# NP-40-insoluble proteome of senescent versus proliferating human IMR90 fibroblasts, ATP-supplemented samples [1-246 of 1230]

Early-passage dividing IMR90 fetal lung fibroblasts were compared with cells driven into replicative senescence by long-term passaging. Both sets of samples were supplemented with ATP, which can act as a hydrotrope and keep some proteins in solution. The NP-40-insoluble pellet was then collected by ultracentrifugation and dissolved in SDS.

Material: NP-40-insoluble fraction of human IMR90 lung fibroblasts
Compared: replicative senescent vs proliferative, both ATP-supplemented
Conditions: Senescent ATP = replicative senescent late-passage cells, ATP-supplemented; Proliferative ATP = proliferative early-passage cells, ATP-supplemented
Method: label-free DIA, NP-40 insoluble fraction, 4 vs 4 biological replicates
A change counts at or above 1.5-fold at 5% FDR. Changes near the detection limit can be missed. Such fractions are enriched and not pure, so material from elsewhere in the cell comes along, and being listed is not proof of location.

Of 7233 proteins compared, 577 were higher and 653 lower in “Senescent ATP” than in “Proliferative ATP”.

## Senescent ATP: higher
{"gene": "DNLZ", "protein_name": "DNL-type zinc finger protein", "fold_change": "11-fold"}
{"gene": "PTGS1", "protein_name": "Prostaglandin G/H synthase 1", "fold_change": "7.3-fold"}
{"gene": "SFRP1", "protein_name": "Secreted frizzled-related protein 1", "fold_change": "7-fold"}
{"gene": "GPNMB", "protein_name": "Transmembrane glycoprotein NMB", "fold_change": "6.7-fold"}
{"gene": "CHMP5", "protein_name": "Charged multivesicular body protein 5", "fold_change": "6.2-fold"}
{"gene": "B3GNT9", "protein_name": "UDP-GlcNAc:betaGal beta-1,3-N-acetylglucosaminyltransferase 9", "fold_change": "4.3-fold"}
{"gene": "HMGA2", "protein_name": "High mobility group AT-hook 2", "fold_change": "3.9-fold"}
{"gene": "LAMA4", "protein_name": "Laminin subunit alpha-4", "fold_change": "3.7-fold"}
{"gene": "FRY", "protein_name": "Protein furry homolog", "fold_change": "3.7-fold"}
{"gene": "IGFBP5", "protein_name": "Insulin-like growth factor-binding protein 5", "fold_change": "3.6-fold"}
{"gene": "A2ML1", "protein_name": "Alpha-2-macroglobulin-like protein 1", "fold_change": "3.6-fold"}
{"gene": "ITPR3", "protein_name": "Inositol 1,4,5-trisphosphate-gated calcium channel ITPR3", "fold_change": "3.4-fold"}
{"gene": "BTN3A3", "protein_name": "Butyrophilin subfamily 3 member A3", "fold_change": "3.4-fold"}
{"gene": "TNFAIP2", "protein_name": "Tumor necrosis factor alpha-induced protein 2", "fold_change": "3.3-fold"}
{"gene": "TRPV4", "protein_name": "Transient receptor potential cation channel subfamily V member 4", "fold_change": "3.2-fold"}
{"gene": "MAMDC2", "protein_name": "MAM domain-containing protein 2", "fold_change": "3.1-fold"}
{"gene": "DYSF", "protein_name": "Dysferlin", "fold_change": "3.1-fold"}
{"gene": "NIPSNAP1", "protein_name": "Protein NipSnap homolog 1", "fold_change": "3.1-fold"}
{"gene": "MME", "protein_name": "Neprilysin", "fold_change": "3.1-fold"}
{"gene": "CEP89", "protein_name": "Centrosomal protein of 89 kDa", "fold_change": "3-fold"}
{"gene": "LPIN3", "protein_name": "Phosphatidate phosphatase LPIN3", "fold_change": "3-fold"}
{"gene": "H6PD", "protein_name": "GDH/6PGL endoplasmic bifunctional protein", "fold_change": "3-fold"}
{"gene": "COX6C", "protein_name": "Cytochrome c oxidase subunit 6C", "fold_change": "2.9-fold"}
{"gene": "MT-CYB", "protein_name": "Cytochrome b", "fold_change": "2.9-fold"}
{"gene": "TP53I3", "protein_name": "Quinone oxidoreductase PIG3", "fold_change": "2.8-fold"}
{"gene": "FBN1", "protein_name": "Fibrillin-1", "fold_change": "2.8-fold"}
{"gene": "PDK1", "protein_name": "[Pyruvate dehydrogenase (acetyl-transferring)] kinase isozyme 1, mitochondrial", "fold_change": "2.8-fold"}
{"gene": "SERPINE2", "protein_name": "Glia-derived nexin", "fold_change": "2.7-fold"}
{"gene": "TMEM38B", "protein_name": "Trimeric intracellular cation channel type B", "fold_change": "2.7-fold"}
{"gene": "DLST", "protein_name": "Dihydrolipoyllysine-residue succinyltransferase component of 2-oxoglutarate dehydrogenase complex, mitochondrial", "fold_change": "2.7-fold"}
{"gene": "LYST", "protein_name": "Lysosomal-trafficking regulator", "fold_change": "2.6-fold"}
{"gene": "TNFRSF21", "protein_name": "Tumor necrosis factor receptor superfamily member 21", "fold_change": "2.6-fold"}
{"gene": "CARD16", "protein_name": "Caspase recruitment domain-containing protein 16", "fold_change": "2.6-fold"}
{"gene": "AK3", "protein_name": "GTP:AMP phosphotransferase AK3, mitochondrial", "fold_change": "2.5-fold"}
{"gene": "TMEM35A", "protein_name": "Novel acetylcholine receptor chaperone", "fold_change": "2.5-fold"}
{"gene": "ELFN2", "protein_name": "Protein phosphatase 1 regulatory subunit 29", "fold_change": "2.5-fold"}
{"gene": "COX4I1", "protein_name": "Cytochrome c oxidase subunit 4 isoform 1, mitochondrial", "fold_change": "2.5-fold"}
{"gene": "PLGRKT", "protein_name": "Plasminogen receptor (KT)", "fold_change": "2.5-fold"}
{"gene": "QPRT", "protein_name": "Nicotinate-nucleotide pyrophosphorylase [carboxylating]", "fold_change": "2.5-fold"}
{"gene": "BBS9", "protein_name": "Protein PTHB1", "fold_change": "2.5-fold"}
{"gene": "OPLAH", "protein_name": "5-oxoprolinase", "fold_change": "2.4-fold"}
{"gene": "ERAP2", "protein_name": "Endoplasmic reticulum aminopeptidase 2", "fold_change": "2.4-fold"}
{"gene": "AQP11", "protein_name": "Aquaporin-11", "fold_change": "2.4-fold"}
{"gene": "CPNE7", "protein_name": "Copine-7", "fold_change": "2.4-fold"}
{"gene": "TGFBI", "protein_name": "Transforming growth factor-beta-induced protein ig-h3", "fold_change": "2.4-fold"}
{"gene": "RAB3IL1", "protein_name": "Guanine nucleotide exchange factor for Rab-3A", "fold_change": "2.4-fold"}
{"gene": "FAM162A", "protein_name": "Protein FAM162A", "fold_change": "2.4-fold"}
{"gene": "SLC25A38", "protein_name": "Mitochondrial glycine transporter", "fold_change": "2.4-fold"}
{"gene": "HPCAL1", "protein_name": "Hippocalcin-like protein 1", "fold_change": "2.4-fold"}
{"gene": "BAIAP2L1", "protein_name": "BAR/IMD domain-containing adapter protein 2-like 1", "fold_change": "2.4-fold"}
{"gene": "NDUFB6", "protein_name": "NADH dehydrogenase [ubiquinone] 1 beta subcomplex subunit 6", "fold_change": "2.4-fold"}
{"gene": "ASS1", "protein_name": "Argininosuccinate synthase", "fold_change": "2.3-fold"}
{"gene": "VDAC2", "protein_name": "Non-selective voltage-gated ion channel VDAC2", "fold_change": "2.3-fold"}
{"gene": "DPP4", "protein_name": "Dipeptidyl peptidase 4", "fold_change": "2.3-fold"}
{"gene": "VDAC1", "protein_name": "Non-selective voltage-gated ion channel VDAC1", "fold_change": "2.3-fold"}
{"gene": "COX5A", "protein_name": "Cytochrome c oxidase subunit 5A, mitochondrial", "fold_change": "2.3-fold"}
{"gene": "GNPTAB", "protein_name": "N-acetylglucosamine-1-phosphotransferase subunits alpha/beta", "fold_change": "2.3-fold"}
{"gene": "CPOX", "protein_name": "Oxygen-dependent coproporphyrinogen-III oxidase, mitochondrial", "fold_change": "2.3-fold"}
{"gene": "SLC17A5", "protein_name": "Sialin", "fold_change": "2.3-fold"}
{"gene": "PLSCR3", "protein_name": "Phospholipid scramblase 3", "fold_change": "2.3-fold"}
{"gene": "NIPSNAP2", "protein_name": "Protein NipSnap homolog 2", "fold_change": "2.3-fold"}
{"gene": "SEMA3C", "protein_name": "Semaphorin-3C", "fold_change": "2.3-fold"}
{"gene": "TMTC1", "protein_name": "Protein O-mannosyl-transferase TMTC1", "fold_change": "2.3-fold"}
{"gene": "COL18A1", "protein_name": "Collagen alpha-1(XVIII) chain", "fold_change": "2.3-fold"}
{"gene": "SRPX", "protein_name": "Sushi repeat-containing protein SRPX", "fold_change": "2.3-fold"}
{"gene": "SQOR", "protein_name": "Sulfide:quinone oxidoreductase, mitochondrial", "fold_change": "2.3-fold"}
{"gene": "GPR155", "protein_name": "Lysosomal cholesterol signaling protein", "fold_change": "2.2-fold"}
{"gene": "SPON2", "protein_name": "Spondin-2", "fold_change": "2.2-fold"}
{"gene": "RAB2B", "protein_name": "Ras-related protein Rab-2B", "fold_change": "2.2-fold"}
{"gene": "DNASE1L1", "protein_name": "Deoxyribonuclease-1-like 1", "fold_change": "2.2-fold"}
{"gene": "GPAT3", "protein_name": "Glycerol-3-phosphate acyltransferase 3", "fold_change": "2.2-fold"}
{"gene": "ATP5F1D", "protein_name": "ATP synthase F(1) complex subunit delta, mitochondrial", "fold_change": "2.2-fold"}
{"gene": "PLOD2", "protein_name": "Procollagen-lysine,2-oxoglutarate 5-dioxygenase 2", "fold_change": "2.2-fold"}
{"gene": "TMEM68", "protein_name": "DGAT1/2-independent enzyme synthesizing storage lipids", "fold_change": "2.2-fold"}
{"gene": "MMP2", "protein_name": "72 kDa type IV collagenase", "fold_change": "2.2-fold"}
{"gene": "ATP5F1B", "protein_name": "ATP synthase F(1) complex subunit beta, mitochondrial", "fold_change": "2.2-fold"}
{"gene": "TKT", "protein_name": "Transketolase", "fold_change": "2.2-fold"}
{"gene": "PGRMC2", "protein_name": "Membrane-associated progesterone receptor component 2", "fold_change": "2.2-fold"}
{"gene": "LGALS3", "protein_name": "Galectin-3", "fold_change": "2.2-fold"}
{"gene": "NDUFA8", "protein_name": "NADH dehydrogenase [ubiquinone] 1 alpha subcomplex subunit 8", "fold_change": "2.2-fold"}
{"gene": "BCAT2", "protein_name": "Branched-chain-amino-acid aminotransferase, mitochondrial", "fold_change": "2.2-fold"}
{"gene": "MT-CO2", "protein_name": "Cytochrome c oxidase subunit 2", "fold_change": "2.2-fold"}
{"gene": "SLC25A20", "protein_name": "Mitochondrial carnitine/acylcarnitine carrier protein", "fold_change": "2.2-fold"}
{"gene": "HSPA9", "protein_name": "Stress-70 protein, mitochondrial", "fold_change": "2.2-fold"}
{"gene": "ERO1A", "protein_name": "ERO1-like protein alpha", "fold_change": "2.1-fold"}
{"gene": "ALDH3B1", "protein_name": "Aldehyde dehydrogenase family 3 member B1", "fold_change": "2.1-fold"}
{"gene": "CHCHD6", "protein_name": "MICOS complex subunit MIC25", "fold_change": "2.1-fold"}
{"gene": "MMAA", "protein_name": "Methylmalonic aciduria type A protein, mitochondrial", "fold_change": "2.1-fold"}
{"gene": "COL6A1", "protein_name": "Collagen alpha-1(VI) chain", "fold_change": "2.1-fold"}
{"gene": "MGST1", "protein_name": "Microsomal glutathione S-transferase 1", "fold_change": "2.1-fold"}
{"gene": "CS", "protein_name": "Citrate synthase, mitochondrial", "fold_change": "2.1-fold"}
{"gene": "GPX3", "protein_name": "Glutathione peroxidase 3", "fold_change": "2.1-fold"}
{"gene": "ALDH2", "protein_name": "Aldehyde dehydrogenase, mitochondrial", "fold_change": "2.1-fold"}
{"gene": "LRRC17", "protein_name": "Leucine-rich repeat-containing protein 17", "fold_change": "2.1-fold"}
{"gene": "ATP5PD", "protein_name": "ATP synthase peripheral stalk subunit d, mitochondrial", "fold_change": "2.1-fold"}
{"gene": "HEXA", "protein_name": "Beta-hexosaminidase subunit alpha", "fold_change": "2.1-fold"}
{"gene": "TPCN1", "protein_name": "Two pore channel protein 1", "fold_change": "2.1-fold"}
{"gene": "CYBC1", "protein_name": "Cytochrome b-245 chaperone 1", "fold_change": "2.1-fold"}
{"gene": "NDUFV3", "protein_name": "NADH dehydrogenase [ubiquinone] flavoprotein 3, mitochondrial", "fold_change": "2.1-fold"}

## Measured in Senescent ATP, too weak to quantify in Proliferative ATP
{"symbol": "TMEM158", "protein": "Transmembrane protein 158", "replicates_detected": "4/4"}
{"symbol": "ISOC2", "protein": "Isochorismatase domain-containing protein 2", "replicates_detected": "4/4"}
{"symbol": "GALNT15", "protein": "Polypeptide N-acetylgalactosaminyltransferase 15", "replicates_detected": "4/4"}
{"symbol": "PPIF", "protein": "Peptidyl-prolyl cis-trans isomerase F, mitochondrial", "replicates_detected": "4/4"}
{"symbol": "TMEM119", "protein": "Transmembrane protein 119", "replicates_detected": "4/4"}
{"symbol": "IDUA", "protein": "Alpha-L-iduronidase", "replicates_detected": "4/4"}
{"symbol": "ISCU", "protein": "Iron-sulfur cluster assembly enzyme ISCU", "replicates_detected": "4/4"}
{"symbol": "COL15A1", "protein": "", "replicates_detected": "4/4"}
{"symbol": "ABAT", "protein": "4-aminobutyrate aminotransferase, mitochondrial", "replicates_detected": "4/4"}
{"symbol": "COL7A1", "protein": "Collagen alpha-1(VII) chain", "replicates_detected": "4/4"}
{"symbol": "TEC", "protein": "Tyrosine-protein kinase Tec", "replicates_detected": "4/4"}
{"symbol": "SGIP1", "protein": "SH3-containing GRB2-like protein 3-interacting protein 1", "replicates_detected": "4/4"}
{"symbol": "EEF1A2", "protein": "Eukaryotic translation elongation factor 1 alpha 2", "replicates_detected": "4/4"}
{"symbol": "ITPKA", "protein": "Inositol-trisphosphate 3-kinase A", "replicates_detected": "4/4"}
{"symbol": "BBS5", "protein": "BBSome complex member BBS5", "replicates_detected": "4/4"}
{"symbol": "GDE1", "protein": "Glycerophosphodiester phosphodiesterase 1", "replicates_detected": "4/4"}
{"symbol": "CNTN3", "protein": "Contactin-3", "replicates_detected": "4/4"}

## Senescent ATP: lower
{"gene_name": "KRT7", "protein_name": "Keratin, type II cytoskeletal 7", "fold_change": "14-fold"}
{"gene_name": "KRT19", "protein_name": "Keratin, type I cytoskeletal 19", "fold_change": "11-fold"}
{"gene_name": "KRT8", "protein_name": "Keratin, type II cytoskeletal 8", "fold_change": "9.3-fold"}
{"gene_name": "DSG2", "protein_name": "Desmoglein-2", "fold_change": "7-fold"}
{"gene_name": "PCDHGB7", "protein_name": "Protocadherin gamma-B7", "fold_change": "6.6-fold"}
{"gene_name": "ADGRG6", "protein_name": "Adhesion G-protein coupled receptor G6", "fold_change": "6.3-fold"}
{"gene_name": "DES", "protein_name": "Desmin", "fold_change": "6.3-fold"}
{"gene_name": "IRF6", "protein_name": "Interferon regulatory factor 6", "fold_change": "5.5-fold"}
{"gene_name": "KRT18", "protein_name": "Keratin, type I cytoskeletal 18", "fold_change": "5.5-fold"}
{"gene_name": "CIR1", "protein_name": "Corepressor interacting with RBPJ 1", "fold_change": "5.2-fold"}
{"gene_name": "TPX2", "protein_name": "Targeting protein for Xklp2", "fold_change": "4.8-fold"}
{"gene_name": "SULF1", "protein_name": "Extracellular sulfatase Sulf-1", "fold_change": "4.7-fold"}
{"gene_name": "ASXL1", "protein_name": "Polycomb group protein ASXL1", "fold_change": "4.3-fold"}
{"gene_name": "CRMP1", "protein_name": "Dihydropyrimidinase-related protein 1", "fold_change": "4.1-fold"}
{"gene_name": "PHF19", "protein_name": "PHD finger protein 19", "fold_change": "4.1-fold"}
{"gene_name": "HELLS", "protein_name": "Lymphoid-specific helicase", "fold_change": "4.1-fold"}
{"gene_name": "FANCG", "protein_name": "Fanconi anemia group G protein", "fold_change": "4.1-fold"}
{"gene_name": "PCDHGB5", "protein_name": "Protocadherin gamma-B5", "fold_change": "4-fold"}
{"gene_name": "ATAD2", "protein_name": "ATPase family AAA domain-containing protein 2", "fold_change": "4-fold"}
{"gene_name": "CIT", "protein_name": "Citron Rho-interacting kinase", "fold_change": "3.9-fold"}
{"gene_name": "CEP120", "protein_name": "Centrosomal protein of 120 kDa", "fold_change": "3.9-fold"}
{"gene_name": "CD320", "protein_name": "CD320 antigen", "fold_change": "3.9-fold"}
{"gene_name": "FANCA", "protein_name": "Fanconi anemia group A protein", "fold_change": "3.8-fold"}
{"gene_name": "PNPLA4", "protein_name": "Patatin-like phospholipase domain-containing protein 4", "fold_change": "3.7-fold"}
{"gene_name": "SLC7A14", "protein_name": "Solute carrier family 7 member 14", "fold_change": "3.7-fold"}
{"gene_name": "FIRRM", "protein_name": "FIGNL1-interacting regulator of recombination and mitosis", "fold_change": "3.7-fold"}
{"gene_name": "ETS1", "protein_name": "Protein C-ets-1", "fold_change": "3.6-fold"}
{"gene_name": "UHRF1", "protein_name": "E3 ubiquitin-protein ligase UHRF1", "fold_change": "3.6-fold"}
{"gene_name": "ALPK2", "protein_name": "Alpha-protein kinase 2", "fold_change": "3.6-fold"}
{"gene_name": "FANCD2", "protein_name": "Fanconi anemia group D2 protein", "fold_change": "3.5-fold"}
{"gene_name": "CENPI", "protein_name": "Centromere protein I", "fold_change": "3.4-fold"}
{"gene_name": "SEL1L3", "protein_name": "Protein sel-1 homolog 3", "fold_change": "3.3-fold"}
{"gene_name": "KIF4A", "protein_name": "Chromosome-associated kinesin KIF4A", "fold_change": "3.3-fold"}
{"gene_name": "GEN1", "protein_name": "Flap endonuclease GEN homolog 1", "fold_change": "3.3-fold"}
{"gene_name": "PRIM1", "protein_name": "DNA primase small subunit", "fold_change": "3.3-fold"}
{"gene_name": "CKAP2", "protein_name": "Cytoskeleton-associated protein 2", "fold_change": "3.3-fold"}
{"gene_name": "ZFHX4", "protein_name": "Zinc finger homeobox protein 4", "fold_change": "3.3-fold"}
{"gene_name": "KIFC1", "protein_name": "Kinesin-like protein KIFC1", "fold_change": "3.3-fold"}
{"gene_name": "NCAPD3", "protein_name": "Condensin-2 complex subunit D3", "fold_change": "3.3-fold"}
{"gene_name": "NCAPG2", "protein_name": "Condensin-2 complex subunit G2", "fold_change": "3.2-fold"}
{"gene_name": "ORC6", "protein_name": "Origin recognition complex subunit 6", "fold_change": "3.2-fold"}
{"gene_name": "EZH2", "protein_name": "Histone-lysine N-methyltransferase EZH2", "fold_change": "3.2-fold"}
{"gene_name": "CBX2", "protein_name": "Chromobox protein homolog 2", "fold_change": "3.2-fold"}
{"gene_name": "YJU2", "protein_name": "Splicing factor YJU2", "fold_change": "3.2-fold"}
{"gene_name": "PRR11", "protein_name": "Proline-rich protein 11", "fold_change": "3.2-fold"}
{"gene_name": "FANCI", "protein_name": "Fanconi anemia group I protein", "fold_change": "3.2-fold"}
{"gene_name": "POLA1", "protein_name": "DNA polymerase alpha catalytic subunit", "fold_change": "3.2-fold"}
{"gene_name": "THBS2", "protein_name": "Thrombospondin-2", "fold_change": "3.1-fold"}
{"gene_name": "ESPL1", "protein_name": "Separin", "fold_change": "3.1-fold"}
{"gene_name": "NCAPH2", "protein_name": "Condensin-2 complex subunit H2", "fold_change": "3.1-fold"}
{"gene_name": "CRYAB", "protein_name": "Alpha-crystallin B chain", "fold_change": "3.1-fold"}
{"gene_name": "ATAD5", "protein_name": "ATPase family AAA domain-containing protein 5", "fold_change": "3.1-fold"}
{"gene_name": "CENPE", "protein_name": "Centromere-associated protein E", "fold_change": "3.1-fold"}
{"gene_name": "KIF22", "protein_name": "Kinesin-like protein KIF22", "fold_change": "3.1-fold"}
{"gene_name": "CDCA8", "protein_name": "Borealin", "fold_change": "3.1-fold"}
{"gene_name": "WDR76", "protein_name": "WD repeat-containing protein 76", "fold_change": "3-fold"}
{"gene_name": "NSD2", "protein_name": "Histone-lysine N-methyltransferase NSD2", "fold_change": "3-fold"}
{"gene_name": "BRIP1", "protein_name": "Fanconi anemia group J protein", "fold_change": "3-fold"}
{"gene_name": "KIF2C", "protein_name": "Kinesin-like protein KIF2C", "fold_change": "2.9-fold"}
{"gene_name": "RRM2", "protein_name": "Ribonucleoside-diphosphate reductase subunit M2", "fold_change": "2.9-fold"}
{"gene_name": "INCENP", "protein_name": "Inner centromere protein", "fold_change": "2.9-fold"}
{"gene_name": "KIF11", "protein_name": "Kinesin-like protein KIF11", "fold_change": "2.9-fold"}
{"gene_name": "COQ9", "protein_name": "Ubiquinone biosynthesis protein COQ9, mitochondrial", "fold_change": "2.9-fold"}
{"gene_name": "APOBEC3B", "protein_name": "DNA dC->dU-editing enzyme APOBEC-3B", "fold_change": "2.9-fold"}
{"gene_name": "EME1", "protein_name": "Structure-specific endonuclease subunit EME1", "fold_change": "2.9-fold"}
{"gene_name": "SKA3", "protein_name": "Spindle and kinetochore-associated protein 3", "fold_change": "2.9-fold"}
{"gene_name": "SLFN11", "protein_name": "Schlafen family member 11", "fold_change": "2.9-fold"}
{"gene_name": "NUSAP1", "protein_name": "Nucleolar and spindle-associated protein 1", "fold_change": "2.9-fold"}
{"gene_name": "KIF23", "protein_name": "Kinesin-like protein", "fold_change": "2.9-fold"}
{"gene_name": "PCDHGA11", "protein_name": "Protocadherin gamma-A11", "fold_change": "2.9-fold"}
{"gene_name": "FAM83D", "protein_name": "Protein FAM83D", "fold_change": "2.8-fold"}
{"gene_name": "RACGAP1", "protein_name": "Rac GTPase-activating protein 1", "fold_change": "2.8-fold"}
{"gene_name": "ING3", "protein_name": "Inhibitor of growth protein 3", "fold_change": "2.8-fold"}
{"gene_name": "WDHD1", "protein_name": "WD repeat and HMG-box DNA-binding protein 1", "fold_change": "2.8-fold"}
{"gene_name": "CEP128", "protein_name": "Centrosomal protein of 128 kDa", "fold_change": "2.8-fold"}
{"gene_name": "CDCA2", "protein_name": "Cell division cycle-associated protein 2", "fold_change": "2.8-fold"}
{"gene_name": "MKI67", "protein_name": "Proliferation marker protein Ki-67", "fold_change": "2.8-fold"}
{"gene_name": "TIMELESS", "protein_name": "Protein timeless homolog", "fold_change": "2.8-fold"}
{"gene_name": "TMEM200B", "protein_name": "Transmembrane protein 200B", "fold_change": "2.8-fold"}
{"gene_name": "TLE3", "protein_name": "Transducin-like enhancer protein 3", "fold_change": "2.8-fold"}
{"gene_name": "CDC20", "protein_name": "Cell division cycle protein 20 homolog", "fold_change": "2.8-fold"}
{"gene_name": "MMS22L", "protein_name": "Protein MMS22-like", "fold_change": "2.8-fold"}
{"gene_name": "GTSE1", "protein_name": "G2 and S phase-expressed protein 1", "fold_change": "2.8-fold"}
{"gene_name": "KIF20A", "protein_name": "Kinesin-like protein KIF20A", "fold_change": "2.7-fold"}
{"gene_name": "AKAP12", "protein_name": "A-kinase anchor protein 12", "fold_change": "2.7-fold"}
{"gene_name": "CHAF1A", "protein_name": "Chromatin assembly factor 1 subunit A", "fold_change": "2.7-fold"}
{"gene_name": "ANLN", "protein_name": "Anillin", "fold_change": "2.7-fold"}
{"gene_name": "SDC1", "protein_name": "Syndecan-1", "fold_change": "2.7-fold"}
{"gene_name": "MASTL", "protein_name": "Serine/threonine-protein kinase greatwall", "fold_change": "2.7-fold"}
{"gene_name": "MCM5", "protein_name": "DNA replication licensing factor MCM5", "fold_change": "2.7-fold"}
{"gene_name": "MCM7", "protein_name": "DNA replication licensing factor MCM7", "fold_change": "2.7-fold"}
{"gene_name": "SLC6A6", "protein_name": "Transporter", "fold_change": "2.7-fold"}
{"gene_name": "HDAC5", "protein_name": "Histone deacetylase 5", "fold_change": "2.7-fold"}
{"gene_name": "CENPM", "protein_name": "Centromere protein M", "fold_change": "2.6-fold"}
{"gene_name": "MCM4", "protein_name": "DNA replication licensing factor MCM4", "fold_change": "2.6-fold"}
{"gene_name": "SPAG5", "protein_name": "Sperm-associated antigen 5", "fold_change": "2.6-fold"}
{"gene_name": "ZNF146", "protein_name": "Zinc finger protein OZF", "fold_change": "2.6-fold"}
{"gene_name": "TONSL", "protein_name": "Tonsoku-like protein", "fold_change": "2.6-fold"}
{"gene_name": "PRIM2", "protein_name": "DNA primase large subunit", "fold_change": "2.6-fold"}

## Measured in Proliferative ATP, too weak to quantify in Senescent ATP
{"symbol": "BRMS1L", "protein_name": "Breast cancer metastasis-suppressor 1-like protein", "replicates_detected": "4/4"}
{"symbol": "QNG1", "protein_name": "Queuosine 5'-phosphate N-glycosylase/hydrolase", "replicates_detected": "4/4"}
{"symbol": "LYN", "protein_name": "Tyrosine-protein kinase Lyn", "replicates_detected": "4/4"}
{"symbol": "KCNK2", "protein_name": "Potassium channel subfamily K member 2", "replicates_detected": "4/4"}
{"symbol": "RMI1", "protein_name": "RecQ-mediated genome instability protein 1", "replicates_detected": "4/4"}
{"symbol": "KNL1", "protein_name": "Outer kinetochore KNL1 complex subunit KNL1", "replicates_detected": "4/4"}
{"symbol": "ENDOD1", "protein_name": "Endonuclease domain-containing 1 protein", "replicates_detected": "4/4"}
{"symbol": "FANCE", "protein_name": "Fanconi anemia group E protein", "replicates_detected": "4/4"}
{"symbol": "MTFR2", "protein_name": "Mitochondrial fission regulator 2", "replicates_detected": "4/4"}
{"symbol": "KIT", "protein_name": "Mast/stem cell growth factor receptor Kit", "replicates_detected": "4/4"}
{"symbol": "BACE2", "protein_name": "Beta-secretase 2", "replicates_detected": "4/4"}
{"symbol": "BRCA1", "protein_name": "Breast cancer type 1 susceptibility protein", "replicates_detected": "4/4"}
{"symbol": "NDN", "protein_name": "Necdin", "replicates_detected": "4/4"}
{"symbol": "PCDHGB3", "protein_name": "Protocadherin gamma-B3", "replicates_detected": "4/4"}
{"symbol": "RAD54B", "protein_name": "DNA repair and recombination protein RAD54B", "replicates_detected": "4/4"}
{"symbol": "NSL1", "protein_name": "Kinetochore-associated protein NSL1 homolog", "replicates_detected": "4/4"}
{"symbol": "AFAP1L1", "protein_name": "Actin filament-associated protein 1-like 1", "replicates_detected": "4/4"}
{"symbol": "ROR2", "protein_name": "Receptor tyrosine kinase like orphan receptor 2", "replicates_detected": "4/4"}
{"symbol": "SLC29A1", "protein_name": "Equilibrative nucleoside transporter 1", "replicates_detected": "4/4"}
{"symbol": "MSL2", "protein_name": "E3 ubiquitin-protein ligase MSL2", "replicates_detected": "4/4"}
{"symbol": "SAPCD2", "protein_name": "Suppressor APC domain-containing protein 2", "replicates_detected": "4/4"}
{"symbol": "CORIN", "protein_name": "Atrial natriuretic peptide-converting enzyme", "replicates_detected": "4/4"}
{"symbol": "MYRF", "protein_name": "Myelin regulatory factor", "replicates_detected": "4/4"}
{"symbol": "CDCA5", "protein_name": "Sororin", "replicates_detected": "4/4"}
{"symbol": "FLI1", "protein_name": "Friend leukemia integration 1 transcription factor", "replicates_detected": "4/4"}
{"symbol": "CPAP", "protein_name": "Centrosomal P4.1-associated protein", "replicates_detected": "4/4"}
{"symbol": "ADAMTS15", "protein_name": "A disintegrin and metalloproteinase with thrombospondin motifs 15", "replicates_detected": "4/4"}
{"symbol": "GSTM5", "protein_name": "Glutathione S-transferase Mu 5", "replicates_detected": "4/4"}
{"symbol": "HASPIN", "protein_name": "Serine/threonine-protein kinase haspin", "replicates_detected": "4/4"}
{"symbol": "HEPH", "protein_name": "Hephaestin", "replicates_detected": "4/4"}
{"symbol": "SNCAIP", "protein_name": "Synphilin-1", "replicates_detected": "4/4"}

Fanconi anaemia proteins (FANCA, FANCG), UHRF1, HELLS and TPX2 drop, and BRCA1 and haspin were not detected in senescent samples, all fitting the loss of replication and mitosis. Mitochondrial respiratory-chain components such as cytochrome b and COX6C rise, in line with greater insolubility of mitochondrial proteins in senescence. The fall in keratins 7, 8, 18 and 19 and desmin may reflect a change in culture composition with passaging.